== Protein content of human UPMM3 uveal melanoma cells expressing a scrambled control shRNA (rows 1–268 of 3223) ==

UPMM3 is a patient-derived human uveal melanoma cell line. These cells were transduced with a scrambled control shRNA by lentivirus and selected with puromycin, providing the reference for knockdowns of the histone deacetylases HDAC4 and HDAC5. Whole-cell lysates were analysed by label-free mass spectrometry.

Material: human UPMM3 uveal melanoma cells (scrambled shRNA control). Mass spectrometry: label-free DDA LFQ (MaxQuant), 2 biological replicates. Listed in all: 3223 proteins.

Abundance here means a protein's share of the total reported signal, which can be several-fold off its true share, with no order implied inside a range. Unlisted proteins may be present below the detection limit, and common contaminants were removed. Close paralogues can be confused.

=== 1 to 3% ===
* ACTG1 – Actin, cytoplasmic 2 [P63261]
* ACTN4 – Alpha-actinin-4 [O43707]
* ALDOA – Fructose-bisphosphate aldolase A [P04075]
* ENO1 – Alpha-enolase [P06733]
* GAPDH – Glyceraldehyde-3-phosphate dehydrogenase [P04406]
* HSP90AA1 – Heat shock protein HSP 90-alpha [P07900]
* HSP90AB1 – Heat shock protein HSP 90-beta [P08238]
* HSPA8 – Heat shock cognate 71 kDa protein [P11142]
* HSPD1 – 60 kDa heat shock protein, mitochondrial [P10809]
* LMNA – Prelamin-A/C [P02545]
* MYH9 – Myosin-9 [P35579]
* PGK1 – Phosphoglycerate kinase 1 [P00558]
* PKM – Pyruvate kinase PKM [P14618]
* SPTAN1 – Spectrin alpha chain, non-erythrocytic 1 [Q13813]
* SPTBN1 – Spectrin beta chain, non-erythrocytic 1 [Q01082]
* TUBA1B – Tubulin alpha-1B chain [P68363]
* TUBB – Tubulin beta chain [P07437]

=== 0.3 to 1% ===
* ACTN1 – Alpha-actinin-1 [P12814]
* ANXA2/ANXA2P2 – Annexin A2 [P07355]
* ANXA5 – Annexin A5 [P08758]
* ATP1A1 – Sodium/potassium-transporting ATPase subunit alpha-1 [P05023]
* ATP5F1A – ATP synthase F(1) complex subunit alpha, mitochondrial [P25705]
* ATP5F1B – ATP synthase F(1) complex subunit beta, mitochondrial [P06576]
* CAND1 – Cullin-associated NEDD8-dissociated protein 1 [Q86VP6]
* CLTC – Clathrin heavy chain 1 [Q00610]
* DYNC1H1 – Cytoplasmic dynein 1 heavy chain 1 [Q14204]
* EEF1A1/EEF1A1P5 – Elongation factor 1-alpha 1 [P68104]
* EEF2 – Elongation factor 2 [P13639]
* FASN – Fatty acid synthase [P49327]
* FLNA – Filamin-A [P21333]
* GANAB – Neutral alpha-glucosidase AB [Q14697]
* GPI – Glucose-6-phosphate isomerase [P06744]
* H2BC4/H2BC12/H2BC12L – Histone H2B type 1-C/E/F/G/I [P62807]
* H4C1 – Histone H4 [P62805]
* HADHA – Trifunctional enzyme subunit alpha, mitochondrial [P40939]
* HSP90B1 – Endoplasmin [P14625]
* HSPA1B/HSPA1A – Heat shock 70 kDa protein 1B [P0DMV9]
* HSPA4 – Heat shock 70 kDa protein 4 [P34932]
* HSPA5 – Endoplasmic reticulum chaperone BiP [P11021]
* HSPA9 – Stress-70 protein, mitochondrial [P38646]
* IQGAP1 – Ras GTPase-activating-like protein IQGAP1 [P46940]
* LDHA – L-lactate dehydrogenase A chain [P00338]
* LDHB – L-lactate dehydrogenase B chain [P07195]
* LRPPRC – Leucine-rich PPR motif-containing protein, mitochondrial [P42704]
* MDH2 – Malate dehydrogenase, mitochondrial [P40926]
* MSN – Moesin [P26038]
* NCL – Nucleolin [P19338]
* NNT – NAD(P) transhydrogenase, mitochondrial [Q13423]
* P4HB – Protein disulfide-isomerase [P07237]
* PDIA3 – Protein disulfide-isomerase A3 [P30101]
* PLEC – Plectin [Q15149]
* PPIA – Peptidyl-prolyl cis-trans isomerase A [P62937]
* PRKDC – DNA-dependent protein kinase catalytic subunit [P78527]
* SLC25A5 – ADP/ATP translocase 2 [P05141]
* TKT – Transketolase [P29401]
* TLN1 – Talin-1 [Q9Y490]
* TPI1 – Triosephosphate isomerase [P60174]
* TUFM – Elongation factor Tu, mitochondrial [P49411]
* UBA1 – Ubiquitin-like modifier-activating enzyme 1 [P22314]
* VAT1 – Synaptic vesicle membrane protein VAT-1 homolog [Q99536]
* VCP – Transitional endoplasmic reticulum ATPase [P55072]
* YWHAZ – 14-3-3 protein zeta/delta [P63104]

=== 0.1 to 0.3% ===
* AARS1 – Alanine--tRNA ligase, cytoplasmic [P49588]
* ACLY – ATP-citrate synthase [P53396]
* ACO2 – Aconitate hydratase, mitochondrial [Q99798]
* AHCY – Adenosylhomocysteinase [P23526]
* AHNAK – Neuroblast differentiation-associated protein AHNAK [Q09666]
* AIFM1 – Apoptosis-inducing factor 1, mitochondrial [O95831]
* ANXA6 – Annexin A6 [P08133]
* ATIC – Bifunctional purine biosynthesis protein ATIC [P31939]
* ATP2A2 – Sarcoplasmic/endoplasmic reticulum calcium ATPase 2 [P16615]
* CAD – Multifunctional protein CAD [P27708]
* CALR – Calreticulin [P27797]
* CANX – Calnexin [P27824]
* CAP1 – Adenylyl cyclase-associated protein 1 [Q01518]
* CD44 – CD44 antigen [P16070]
* CFL1 – Cofilin-1 [P23528]
* CKAP4 – Cytoskeleton-associated protein 4 [Q07065]
* COPA – Coatomer subunit alpha [P53621]
* CORO1C – Coronin-1C [Q9ULV4]
* CRYAB – Alpha-crystallin B chain [P02511]
* CS – Citrate synthase, mitochondrial [O75390]
* DHX9 – ATP-dependent RNA helicase A [Q08211]
* EEF1D – Elongation factor 1-delta [P29692]
* EEF1G – Elongation factor 1-gamma [P26641]
* EIF3A – Eukaryotic translation initiation factor 3 subunit A [Q14152]
* EIF4A1 – Eukaryotic initiation factor 4A-I [P60842]
* EPB41L3 – Erythrocyte membrane protein band 4.1 like 3 [A8K968]
* EPRS1 – Bifunctional glutamate/proline--tRNA ligase [P07814]
* FKBP4 – Peptidyl-prolyl cis-trans isomerase FKBP4 [Q02790]
* FLNB – Filamin-B [O75369]
* GARS1 – Glycine--tRNA ligase [P41250]
* GART – Trifunctional purine biosynthetic protein adenosine-3 [P22102]
* GCN1 – Stalled ribosome sensor GCN1 [Q92616]
* GDI2 – Rab GDP dissociation inhibitor beta [P50395]
* H2AC14/H2AC12/H2AC11/… – Histone H2A type 1-J [Q99878]
* H3C15 – Histone H3.2 [Q71DI3]
* HADHB – Trifunctional enzyme subunit beta, mitochondrial [P55084]
* HDLBP – Vigilin [Q00341]
* HK1 – Hexokinase-1 [P19367]
* HNRNPA1/HNRNPA1L3 – Heterogeneous nuclear ribonucleoprotein A1 [P09651]
* HNRNPA2B1 – Heterogeneous nuclear ribonucleoproteins A2/B1 [P22626]
* HNRNPK – Heterogeneous nuclear ribonucleoprotein K [P61978]
* HNRNPL – Heterogeneous nuclear ribonucleoprotein L [P14866]
* HNRNPM – Heterogeneous nuclear ribonucleoprotein M [P52272]
* HNRNPU – Heterogeneous nuclear ribonucleoprotein U [Q00839]
* HSPA2 – Heat shock-related 70 kDa protein 2 [P54652]
* HSPB1 – Heat shock protein beta-1 [P04792]
* HSPE1 – 10 kDa heat shock protein, mitochondrial [P61604]
* HYOU1 – Hypoxia up-regulated protein 1 [Q9Y4L1]
* IARS1 – Isoleucine--tRNA ligase, cytoplasmic [P41252]
* IARS2 – Isoleucine--tRNA ligase, mitochondrial [Q9NSE4]
* IDH1 – Isocitrate dehydrogenase [NADP] cytoplasmic [O75874]
* ILF3 – Interleukin enhancer-binding factor 3 [Q12906]
* IMMT – MICOS complex subunit MIC60 [Q16891]
* ITGAV – Integrin alpha-V [P06756]
* KIF5B – Kinesin-1 heavy chain [P33176]
* KPNB1 – Importin subunit beta-1 [Q14974]
* LARS1 – Leucine--tRNA ligase, cytoplasmic [Q9P2J5]
* LONP1 – Lon protease homolog, mitochondrial [P36776]
* MAP4 – Microtubule-associated protein [A0A804HKE7]
* MARS1 – Methionine--tRNA ligase, cytoplasmic [P56192]
* MDH1 – Malate dehydrogenase, cytoplasmic [P40925]
* MTHFD1 – C-1-tetrahydrofolate synthase, cytoplasmic [P11586]
* MYH10 – Myosin-10 [P35580]
* MYO5A – Unconventional myosin-Va [Q9Y4I1]
* NME1-NME2 – Nucleoside diphosphate kinase [Q32Q12]
* NPEPPS – Puromycin-sensitive aminopeptidase [P55786]
* NPM1 – Nucleophosmin [P06748]
* PA2G4 – Proliferation-associated protein 2G4 [Q9UQ80]
* PAICS – Bifunctional phosphoribosylaminoimidazole carboxylase/phosphoribosylaminoimidazole succinocarboxamide synthetase [P22234]
* PARP1 – Poly [ADP-ribose] polymerase 1 [P09874]
* PDIA4 – Protein disulfide-isomerase A4 [P13667]
* PDIA6 – Protein disulfide-isomerase A6 [Q15084]
* PEBP1 – Phosphatidylethanolamine-binding protein 1 [P30086]
* PGAM1 – Phosphoglycerate mutase 1 [P18669]
* PHB1 – Prohibitin 1 [P35232]
* PHB2 – Prohibitin-2 [Q99623]
* PPP2R1A – Serine/threonine-protein phosphatase 2A 65 kDa regulatory subunit A alpha isoform [P30153]
* PTBP1 – Polypyrimidine tract-binding protein 1 [P26599]
* PYGB – Glycogen phosphorylase, brain form [P11216]
* PYGL – Glycogen phosphorylase, liver form [P06737]
* RAN – GTP-binding nuclear protein Ran [P62826]
* RPL4 – Large ribosomal subunit protein uL4 [P36578]
* RPN1 – Dolichyl-diphosphooligosaccharide--protein glycosyltransferase subunit 1 [P04843]
* RPS27A – Ubiquitin-ribosomal protein eS31 fusion protein [P62979]
* RPS3 – Small ribosomal subunit protein uS3 [P23396]
* RPS3A – Small ribosomal subunit protein eS1 [P61247]
* RPSA – Small ribosomal subunit protein uS2 [P08865]
* RRBP1 – Ribosome-binding protein 1 [Q9P2E9]
* SERPINH1 – Serpin H1 [P50454]
* SFPQ – Splicing factor, proline- and glutamine-rich [P23246]
* SHMT2 – Serine hydroxymethyltransferase, mitochondrial [P34897]
* SLC25A13 – Electrogenic aspartate/glutamate antiporter SLC25A13, mitochondrial [Q9UJS0]
* SLC25A3 – Solute carrier family 25 member 3 [Q00325]
* SLC3A2 – Amino acid transporter heavy chain SLC3A2 [P08195]
* SND1 – Staphylococcal nuclease domain-containing protein 1 [Q7KZF4]
* STIP1 – Stress-induced-phosphoprotein 1 [P31948]
* TPM3 – Tropomyosin 3 [A0A087WWU8]
* TRAP1 – Heat shock protein 75 kDa, mitochondrial [Q12931]
* TRIM28 – Transcription intermediary factor 1-beta [Q13263]
* TUBB4B – Tubulin beta-4B chain [P68371]
* UQCRC1 – Cytochrome b-c1 complex subunit 1, mitochondrial [P31930]
* UQCRC2 – Cytochrome b-c1 complex subunit 2, mitochondrial [P22695]
* VARS1 – Valine--tRNA ligase [P26640]
* VDAC1 – Non-selective voltage-gated ion channel VDAC1 [P21796]
* VDAC2 – Non-selective voltage-gated ion channel VDAC2 [P45880]
* VIM – Vimentin [P08670]
* WARS1 – Tryptophan--tRNA ligase, cytoplasmic [P23381]
* WDR1 – WD repeat-containing protein 1 [O75083]
* XRCC5 – X-ray repair cross-complementing protein 5 [P13010]
* XRCC6 – X-ray repair cross-complementing protein 6 [P12956]

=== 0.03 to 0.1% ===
* ACAT1 – Acetyl-CoA acetyltransferase, mitochondrial [P24752]
* ACSL1 – Long-chain-fatty-acid--CoA ligase 1 [P33121]
* ACTC1/ACTG2/ACTA1/… – Actin, alpha cardiac muscle 1 [P68032]
* ACTR3 – Actin-related protein 3 [P61158]
* AFG3L2 – Mitochondrial inner membrane m-AAA protease component AFG3L2 [Q9Y4W6]
* ALDH18A1 – Delta-1-pyrroline-5-carboxylate synthase [P54886]
* ALDH1B1 – Aldehyde dehydrogenase X, mitochondrial [P30837]
* ALDOC – Fructose-bisphosphate aldolase C [P09972]
* ASAP1 – Arf-GAP with SH3 domain, ANK repeat and PH domain-containing protein 1 [Q9ULH1]
* ATP6V1A – V-type proton ATPase catalytic subunit A [P38606]
* CBR1 – Carbonyl reductase [NADPH] 1 [P16152]
* CCT2 – T-complex protein 1 subunit beta [P78371]
* CCT3 – T-complex protein 1 subunit gamma [P49368]
* CCT4 – T-complex protein 1 subunit delta [P50991]
* CCT6A – T-complex protein 1 subunit zeta [P40227]
* CCT7 – T-complex protein 1 subunit eta [Q99832]
* CCT8 – T-complex protein 1 subunit theta [P50990]
* COLGALT1 – Procollagen galactosyltransferase 1 [Q8NBJ5]
* COPB1 – Coatomer subunit beta [P53618]
* COPB2 – Coatomer subunit beta' [P35606]
* COPG1 – Coatomer subunit gamma-1 [Q9Y678]
* CSE1L – Exportin-2 [P55060]
* CSPG4 – Chondroitin sulfate proteoglycan 4 [Q6UVK1]
* CTNNA1 – Catenin alpha-1 [P35221]
* CTTN – Src substrate cortactin [Q14247]
* DARS1 – Aspartate--tRNA ligase, cytoplasmic [P14868]
* DDB1 – DNA damage-binding protein 1 [Q16531]
* DDX17 – Probable ATP-dependent RNA helicase DDX17 [Q92841]
* DDX39B – Spliceosome RNA helicase DDX39B [Q13838]
* DLD – Dihydrolipoyl dehydrogenase, mitochondrial [P09622]
* EIF4G1 – Eukaryotic translation initiation factor 4 gamma 1 [E7EX73]
* ERP44 – Endoplasmic reticulum resident protein 44 [Q9BS26]
* FH – Fumarate hydratase, mitochondrial [P07954]
* FLNC – Filamin-C [Q14315]
* FSCN1 – Fascin [Q16658]
* GLUD1 – Glutamate dehydrogenase 1, mitochondrial [P00367]
* GOT2 – Aspartate aminotransferase, mitochondrial [P00505]
* HMGB1/HMGB1P1 – High mobility group protein B1 [P09429]
* HNRNPA3 – Heterogeneous nuclear ribonucleoprotein A3 [P51991]
* HNRNPD – Heterogeneous nuclear ribonucleoprotein D0 [Q14103]
* HSPH1 – Heat shock protein 105 kDa [Q92598]
* HUWE1 – E3 ubiquitin-protein ligase HUWE1 [Q7Z6Z7]
* IGF2R – Cation-independent mannose-6-phosphate receptor [P11717]
* IPO5 – Importin-5 [O00410]
* ITGB5 – Integrin beta-5 [P18084]
* KHSRP – Far upstream element-binding protein 2 [Q92945]
* KTN1 – Kinectin [Q86UP2]
* LGALS1 – Galectin-1 [P09382]
* LIMA1 – LIM domain and actin-binding protein 1 [Q9UHB6]
* MATN2 – Matrilin-2 [O00339]
* MCAM – Cell surface glycoprotein MUC18 [P43121]
* MIF – Macrophage migration inhibitory factor [P14174]
* MVP – Major vault protein [Q14764]
* NARS1 – Asparagine--tRNA ligase, cytoplasmic [O43776]
* NONO – Non-POU domain-containing octamer-binding protein [Q15233]
* NT5DC3 – 5'-nucleotidase domain-containing protein 3 [Q86UY8]
* OGDH – 2-oxoglutarate dehydrogenase complex component E1 [Q02218]
* PABPC1 – Polyadenylate-binding protein 1 [P11940]
* PARK7 – Parkinson disease protein 7 [Q99497]
* PCBP1 – Poly(rC)-binding protein 1 [Q15365]
* PEPD – Xaa-Pro dipeptidase [P12955]
* PHGDH – D-3-phosphoglycerate dehydrogenase [O43175]
* POR – NADPH--cytochrome P450 reductase [P16435]
* PPIB – Peptidyl-prolyl cis-trans isomerase B [P23284]
* PRDX3 – Thioredoxin-dependent peroxide reductase, mitochondrial [P30048]
* PRKCSH – Glucosidase 2 subunit beta [P14314]
* PSMD2 – 26S proteasome non-ATPase regulatory subunit 2 [Q13200]
* QARS1 – Glutamine--tRNA ligase [P47897]
* QDPR – Dihydropteridine reductase [P09417]
* RACK1 – Small ribosomal subunit protein RACK1 [P63244]
* RARS1 – Arginine--tRNA ligase, cytoplasmic [P54136]
* RPL10A – Large ribosomal subunit protein uL1 [P62906]
* RPL5 – Large ribosomal subunit protein uL18 [P46777]
* RPL7A – Large ribosomal subunit protein eL8 [P62424]
* RPLP0/RPLP0P6 – Large ribosomal subunit protein uL10 [P05388]
* RPN2 – Dolichyl-diphosphooligosaccharide--protein glycosyltransferase subunit 2 [P04844]
* RPS4X – Small ribosomal subunit protein eS4, X isoform [P62701]
* SDHA – Succinate dehydrogenase [ubiquinone] flavoprotein subunit, mitochondrial [P31040]
* SEPTIN2 – Septin-2 [Q15019]
* SEPTIN7 – Septin-7 [Q16181]
* SEPTIN9 – Septin-9 [Q9UHD8]
* SNRNP200 – U5 small nuclear ribonucleoprotein 200 kDa helicase [O75643]
* SSB – Lupus La protein [P05455]
* SYNCRIP – Heterogeneous nuclear ribonucleoprotein Q [O60506]
* TARS1 – Threonine--tRNA ligase 1, cytoplasmic [P26639]
* TCP1 – T-complex protein 1 subunit alpha [P17987]
* TPR – Nucleoprotein TPR [P12270]
* TUBB8 – Tubulin beta-8 chain [Q3ZCM7]
* TXNDC5 – Thioredoxin domain-containing protein 5 [Q8NBS9]
* UBA2 – SUMO-activating enzyme subunit 2 [Q9UBT2]
* UBR4 – E3 ubiquitin-protein ligase UBR4 [Q5T4S7]
* UGGT1 – UDP-glucose:glycoprotein glucosyltransferase 1 [Q9NYU2]
* USO1 – General vesicular transport factor p115 [O60763]
* USP5 – Ubiquitin carboxyl-terminal hydrolase 5 [P45974]
* VCL – Vinculin [P18206]
* YARS1 – Tyrosine--tRNA ligase, cytoplasmic [P54577]

The top of the list is dominated by cytoplasmic actin, glycolytic enzymes such as aldolase A, enolase and GAPDH, and chaperones of the HSP70 and HSP90 families. The spectrin cytoskeleton (SPTAN1, SPTBN1) and the Na+/K+-ATPase alpha-1 subunit also rank high.